**Mediator of RNA polymerase II transcription subunit 23 (med23), Danio rerio**

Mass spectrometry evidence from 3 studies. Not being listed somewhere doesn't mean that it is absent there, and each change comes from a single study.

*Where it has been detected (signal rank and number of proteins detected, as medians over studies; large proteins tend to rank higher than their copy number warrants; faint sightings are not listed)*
- retina	no. 740 of 1300 (1 study)
- gastrointestinal tract	no. 1000 of 1700 (1 study)
- PAC2 cells	no. 3600 of 6400 (1 study)